HexCer 19:2;O2/24:0

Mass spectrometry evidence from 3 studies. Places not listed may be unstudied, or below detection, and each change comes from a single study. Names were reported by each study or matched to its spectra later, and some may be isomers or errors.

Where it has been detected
  medulla (Mus musculus): 2 studies
  pons (Mus musculus): 2 studies
  thalamus (Mus musculus): 2 studies
  cerebral cortex (Mus musculus): 1 study
  cerebellum (Mus musculus): 1 study
  hippocampus (Mus musculus): 1 study
  hypothalamus (Mus musculus): 1 study
  midbrain (Mus musculus): 1 study
  olfactory bulb (Mus musculus): 1 study
  basal ganglia (Mus musculus): 1 study
  liver (Mus musculus): 1 study
  brain (Mus musculus): 1 study

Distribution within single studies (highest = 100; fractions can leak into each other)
  Mus musculus: hippocampus 100, olfactory bulb 98, cerebral cortex 69, midbrain 63, down to pons 42

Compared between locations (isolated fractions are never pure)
  cerebellum vs cerebral cortex [brain regions of 92-week-old wild-type C57BL/6N mice]: 1.6× lower (n=16)